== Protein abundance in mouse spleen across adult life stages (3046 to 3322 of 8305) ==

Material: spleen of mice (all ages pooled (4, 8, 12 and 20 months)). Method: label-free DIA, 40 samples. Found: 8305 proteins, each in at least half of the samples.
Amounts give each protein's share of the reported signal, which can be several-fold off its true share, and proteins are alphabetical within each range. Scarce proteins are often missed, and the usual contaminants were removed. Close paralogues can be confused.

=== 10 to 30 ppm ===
gene	protein_name
Aamdc	Mth938 domain-containing protein
Aarsd1	Alanyl-tRNA editing protein Aarsd1
Abcb10	ATP-binding cassette sub-family B member 10, mitochondrial
Abcb7	Iron-sulfur clusters transporter ABCB7, mitochondrial
Abcd3	ATP-binding cassette sub-family D member 3
Abcg2	Broad substrate specificity ATP-binding cassette transporter ABCG2
Abcg3	ATP-binding cassette sub-family G member 3
Abr	Active breakpoint cluster region-related protein
Acbd3	Golgi resident protein GCP60
Acp6	Lysophosphatidic acid phosphatase type 6
Acsl4	Long-chain-fatty-acid--CoA ligase 4
Acy1	Aminoacylase-1
Adh1	Alcohol dehydrogenase 1
Ado	2-aminoethanethiol dioxygenase
Ago1	Protein argonaute-1
Ahnak2	AHNAK nucleoprotein 2
Akap13	A-kinase anchor protein 13
Ampd2	AMP deaminase 2
Anapc4	Anaphase-promoting complex subunit 4
Ankrd10	Ankyrin repeat domain-containing protein 10
Ankrd17	Ankyrin repeat domain-containing protein 17
Aoc3	Amine oxidase [copper-containing] 3
Apaf1	Apoptotic protease-activating factor 1
Aqr	RNA helicase aquarius
Arfgef2	Brefeldin A-inhibited guanine nucleotide-exchange protein 2
Arl1	ADP-ribosylation factor-like protein 1
Arl2	ADP-ribosylation factor-like protein 2
Asap1	Arf-GAP with SH3 domain, ANK repeat and PH domain-containing protein 1
Atad1	Outer mitochondrial transmembrane helix translocase
Atg4b	Cysteine protease ATG4B
Atp13a1	Endoplasmic reticulum transmembrane helix translocase
Atp6v1d	V-type proton ATPase subunit D
Atxn2	Ataxin-2
Bag4	BAG family molecular chaperone regulator 4
Bccip	BRCA2 and CDKN1A-interacting protein
Bcl10	B-cell lymphoma/leukemia 10
Bcl7c	B-cell CLL/lymphoma 7 protein family member C
Becn1	Beclin-1
Bola1	BolA-like protein 1
Borcs5	BLOC-1-related complex subunit 5
Brd4	Bromodomain-containing protein 4
Brix1	Ribosome biogenesis protein BRX1 homolog
Bst2	Bone marrow stromal antigen 2
C1qc	Complement C1q subcomponent subunit C
Cadm3	Cell adhesion molecule 3
Ccm2	Cerebral cavernous malformations protein 2 homolog
Cd163	Scavenger receptor cysteine-rich type 1 protein M130
Cd5l	CD5 antigen-like
Cdk9	Cyclin-dependent kinase 9
Cdkn2aip	CDKN2A-interacting protein
Cetn2	Centrin-2
Cfdp1	Craniofacial development protein 1
Cfi	Complement factor I
Cfp	Properdin
Chd8	Chromodomain-helicase-DNA-binding protein 8
Clptm1l	Lipid scramblase CLPTM1L
Cnpy3	Protein canopy homolog 3
Commd3	COMM domain-containing protein 3
Commd9	COMM domain-containing protein 9
Cops7b	COP9 signalosome complex subunit 7b
Cpb1	carboxypeptidase B1 (Tissue)
Cpsf3	Cleavage and polyadenylation specificity factor subunit 3
Cpsf7	Cleavage and polyadenylation specificity factor subunit 7
Crot	Peroxisomal carnitine O-octanoyltransferase
Csad	Cysteine sulfinic acid decarboxylase
Csnk2a2	Casein kinase II subunit alpha'
Ctsl	Procathepsin L
Cul5	Cullin-5
Dcaf8	DDB1- and CUL4-associated factor 8
Dcn	Decorin
Ddrgk1	DDRGK domain-containing protein 1
Dlgap4	Disks large-associated protein 4
Dnajb12	DnaJ homolog subfamily B member 12
Dnajc1	DnaJ homolog subfamily C member 1
Dnm1	Dynamin-1
Dpy19l1	Protein C-mannosyl-transferase DPY19L1
Dram2	DNA damage-regulated autophagy modulator protein 2
Dtd2	D-aminoacyl-tRNA deacylase 2
Dtymk	Thymidylate kinase
Dus3l	tRNA-dihydrouridine(47) synthase [NAD(P)(+)]-like
Echdc1	Ethylmalonyl-CoA decarboxylase
Eefsec	Selenocysteine-specific elongation factor
Eif2b2	Translation initiation factor eIF2B subunit beta
Eny2	Transcription and mRNA export factor ENY2
Ep300	Histone acetyltransferase p300
Epsti1	Epithelial-stromal interaction protein 1
Erbin	Erbin
Evi2b	Protein EVI2B
Exoc4	Exocyst complex component 4
Exoc7	Exocyst complex component 7
Exosc2	Exosome complex component RRP4
Exosc4	Exosome complex component RRP41
Faf1	FAS-associated factor 1
Fam114a1	Protein Noxp20
Fam114a2	Protein FAM114A2
Fam3c	Protein FAM3C
Fbxo22	F-box only protein 22
Fcgr2	Low affinity immunoglobulin gamma Fc region receptor II
Fcgr3	Low affinity immunoglobulin gamma Fc region receptor III
Fcho2	F-BAR domain only protein 2
Fdx1	Adrenodoxin, mitochondrial
Fhl2	Four and a half LIM domains protein 2
Fkbp11	Peptidyl-prolyl cis-trans isomerase FKBP11
Gak	Cyclin-G-associated kinase
Galc	Galactocerebrosidase
Galnt2	Polypeptide N-acetylgalactosaminyltransferase 2
Gas6	Growth arrest-specific protein 6
Gatad2b	Transcriptional repressor p66-beta
Gba1	Lysosomal acid glucosylceramidase
Gbe1	1,4-alpha-glucan-branching enzyme
Gimap8	GTPase IMAP family member 8
Git1	ARF GTPase-activating protein GIT1
Gmip	GEM-interacting protein
Gne	Bifunctional UDP-N-acetylglucosamine 2-epimerase/N-acetylmannosamine kinase
Gnl1	Guanine nucleotide-binding protein-like 1
Gnl2	Nucleolar GTP-binding protein 2
Golph3	Golgi phosphoprotein 3
Gphn	Gephyrin
Gpr108	Protein GPR108
Gripap1	GRIP1-associated protein 1
Gstk1	Glutathione S-transferase kappa 1
Gtf2f1	General transcription factor IIF subunit 1
H2ac4/H2ac6/H2ac7/…	Histone H2A type 1-B
Hccs	Holocytochrome c-type synthase
Hddc2	5'-deoxynucleotidase HDDC2
Heatr1	HEAT repeat-containing protein 1
Hip1r	Huntingtin-interacting protein 1-related protein
Icam2	Intercellular adhesion molecule 2
Ifit1	Antiviral innate immune response effector IFIT1
Ighv9-3	Immunoglobulin heavy variable V9-3
Igkv16-104	Immunoglobulin kappa variable 16-104
Igkv2-137	Immunoglobulin kappa chain variable 2-137
Imp3	U3 small nucleolar ribonucleoprotein protein IMP3
Iqgap2	Ras GTPase-activating-like protein IQGAP2
Irag2	Inositol 1,4,5-triphosphate receptor associated 2
Irf5	Interferon regulatory factor 5
Irf8	Interferon regulatory factor 8
Isca2	Iron-sulfur cluster assembly 2 homolog, mitochondrial
Itih2	Inter-alpha-trypsin inhibitor heavy chain H2
Kgd4	Alpha-ketoglutarate dehydrogenase component 4
Klc2	Kinesin light chain 2
Kmo	Kynurenine 3-monooxygenase
Larp7	La-related protein 7
Lars2	Probable leucine--tRNA ligase, mitochondrial
Lig1	DNA ligase 1
Lrrtm3	Leucine-rich repeat transmembrane neuronal protein 3
Ly6g6f	Ly6g6f protein
Ly86	Lymphocyte antigen 86
Ly9	T-lymphocyte surface antigen Ly-9
Map2k6	Dual specificity mitogen-activated protein kinase kinase 6
Mapk12	Mitogen-activated protein kinase 12
Marchf5	E3 ubiquitin-protein ligase MARCHF5
Mcpt8	Mast cell protease 8
Mcu	Calcium uniporter protein, mitochondrial
Me1	NADP-dependent malic enzyme
Mecr	Enoyl-[acyl-carrier-protein] reductase, mitochondrial
Med19	Mediator of RNA polymerase II transcription subunit 19
Mettl1	tRNA (guanine-N(7)-)-methyltransferase
Mia3	Transport and Golgi organization protein 1 homolog
Morc3	MORC family CW-type zinc finger protein 3
Mrpl37	Large ribosomal subunit protein mL37
Mrpl55	Large ribosomal subunit protein mL55
Msi2	RNA-binding protein Musashi homolog 2
Mtch1	Mitochondrial carrier homolog 1
Mtmr6	Phosphatidylinositol-3,5-bisphosphate 3-phosphatase MTMR6
Mtx2	Metaxin-2
Naprt	Nicotinate phosphoribosyltransferase
Nav1	Neuron navigator 1
Nelfa	Negative elongation factor A
Nelfcd	Negative elongation factor D
Ngly1	Peptide-N(4)-(N-acetyl-beta-glucosaminyl)asparagine amidase
Nip7	60S ribosome subunit biogenesis protein NIP7 homolog
Nsdhl	Sterol-4-alpha-carboxylate 3-dehydrogenase, decarboxylating
Nt5c3b	7-methylguanosine phosphate-specific 5'-nucleotidase
Nup188	Nucleoporin NUP188
Nup88	Nuclear pore complex protein Nup88
Oard1	ADP-ribose glycohydrolase OARD1
Osbpl8	Oxysterol-binding protein-related protein 8
Osbpl9	Oxysterol-binding protein-related protein 9
Oxsm	3-oxoacyl-[acyl-carrier-protein] synthase, mitochondrial
Padi2	Protein-arginine deiminase type-2
Pak1	Serine/threonine-protein kinase PAK 1
Pds5b	Sister chromatid cohesion protein PDS5 homolog B
Pgam5	Serine/threonine-protein phosphatase PGAM5, mitochondrial
Pgap1	GPI inositol-deacylase
Pggt1b	Geranylgeranyl transferase type-1 subunit beta
Pik3c3	Phosphatidylinositol 3-kinase catalytic subunit type 3
Pip4k2c	Phosphatidylinositol 5-phosphate 4-kinase type-2 gamma
Pirb	Paired immunoglobulin-like receptor B
Plvap	Plasmalemma vesicle-associated protein
Plxnb2	Plexin-B2
Pmpca	Mitochondrial-processing peptidase subunit alpha
Pofut1	GDP-fucose protein O-fucosyltransferase 1
Pold3	DNA polymerase delta subunit 3
Pon2	Serum paraoxonase/arylesterase 2
Pou2f2	POU domain, class 2, transcription factor 2
Ppic	Peptidyl-prolyl cis-trans isomerase C
Ppif	Peptidyl-prolyl cis-trans isomerase F, mitochondrial
Ppig	Peptidyl-prolyl cis-trans isomerase G
Ppm1f	Protein phosphatase 1F
Ppme1	Protein phosphatase methylesterase 1
Prkab1	5'-AMP-activated protein kinase subunit beta-1
Rab43	Ras-related protein Rab-43
Rabep2	Rab GTPase-binding effector protein 2
Rabl6	Rab-like protein 6
Rassf5	Ras association domain-containing protein 5
Rbm4b	RNA-binding protein 4B
Rbp1	Retinol-binding protein 1
Rcn2	Reticulocalbin-2
Rcn3	Reticulocalbin-3
Rdh11	Retinol dehydrogenase 11
Rfc3	Replication factor C subunit 3
Rin3	Ras and Rab interactor 3
Rnaseh2b	Ribonuclease H2 subunit B
Rps6kb1	Ribosomal protein S6 kinase beta-1
Rragc	Ras-related GTP-binding protein C
Sel1l	Protein sel-1 homolog 1
Selp	P-selectin
Serpinf2	Alpha-2-antiplasmin
Sfxn2	Sideroflexin-2
Sgcd	Delta-sarcoglycan
Slc28a2	Sodium/nucleoside cotransporter 2
Slc35a4	Probable UDP-sugar transporter protein SLC35A4
Slc43a3	Equilibrative nucleobase transporter 1
Slk	STE20-like serine/threonine-protein kinase
Smap	Small acidic protein
Smc2	Structural maintenance of chromosomes protein 2
Snf8	Vacuolar-sorting protein SNF8
Snip1	Smad nuclear-interacting protein 1
Snx27	Sorting nexin-27
Spag7	Sperm-associated antigen 7
Specc1l	Cytospin-A
Strn3	Striatin-3
Sts	Steryl-sulfatase
Stub1	E3 ubiquitin-protein ligase CHIP
Synj2bp	Synaptojanin-2-binding protein
Syvn1	E3 ubiquitin-protein ligase synoviolin
Tango2	Transport and Golgi organization 2 homolog
Tbc1d10b	TBC1 domain family member 10B
Tbc1d13	TBC1 domain family member 13
Tbc1d17	TBC1 domain family member 17
Tbl2	Transducin beta-like protein 2
Thoc2	THO complex subunit 2
Timm17b	Mitochondrial import inner membrane translocase subunit Tim17-B
Timm8b	Mitochondrial import inner membrane translocase subunit Tim8 B
Tmem160	Transmembrane protein 160
Toe1	Target of EGR1 protein 1
Tomm7	Mitochondrial import receptor subunit TOM7 homolog
Traf2	TNF receptor-associated factor 2
Trbc1	T cell receptor beta, constant region 1
Tspan13	Tetraspanin-13
Tspan9	Tetraspanin-9
Txnl4a	Thioredoxin-like protein 4A
Uaca	Uveal autoantigen with coiled-coil domains and ankyrin repeats
Ube2a	Ubiquitin-conjugating enzyme E2 A
Ube2r2	Ubiquitin-conjugating enzyme E2 R2
Ubxn4	UBX domain-containing protein 4
Uchl1	Ubiquitin carboxyl-terminal hydrolase isozyme L1
Usp24	Ubiquitin carboxyl-terminal hydrolase 24
Vav2	Guanine nucleotide exchange factor VAV2
Vps11	Vacuolar protein sorting-associated protein 11 homolog
Vps28	Vacuolar protein sorting-associated protein 28 homolog
Vps37b	Vacuolar protein sorting-associated protein 37B
Vrk3	Serine/threonine-protein kinase VRK3
Washc3	WASH complex subunit 3
Wdr33	pre-mRNA 3' end processing protein WDR33
Wdr37	WD repeat-containing protein 37
Wdr41	WD repeat-containing protein 41
Wdr44	WD repeat-containing protein 44
Wdr91	WD repeat-containing protein 91
Xrcc1	DNA repair protein XRCC1
Xrn1	5'-3' exoribonuclease 1
Zc3h11a	Zinc finger CCCH domain-containing protein 11A
Zmat2	Zinc finger matrin-type protein 2
Znf22	Zinc finger protein 22
Znf593	Zinc finger protein 593
Znrd2	Protein ZNRD2